# Acyl-coenzyme A oxidase (ACOX1), Gallus gallus

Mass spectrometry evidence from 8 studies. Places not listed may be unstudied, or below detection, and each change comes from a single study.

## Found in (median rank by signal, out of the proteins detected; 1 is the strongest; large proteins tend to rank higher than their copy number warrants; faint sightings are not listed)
  liver [rank 360 of 3300 (2 studies, 260 to 470)]
  bursa of Fabricius (Gallus gallus with Reticuloendotheliosis virus) [rank 1500 of 5600 (1 study)]
  brain [rank 2500 of 6300 (1 study)]
  chondrogenic micromass culture [rank 2900 of 5900 (1 study)]
  DT40 cells [rank 3300 of 6100 (1 study)]
  midbrain [rank 3300 of 5800 (1 study)]

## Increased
  day 15 vs day 1 of chondrogenic culture — chondrogenic micromass cultures from chicken embryonic limb bud chondroprogenitor cells — 2x (n=3)

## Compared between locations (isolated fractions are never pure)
  migrasomes (trypsin) vs cell body — Gallus gallus embryo cells — 2.3x higher (n=2)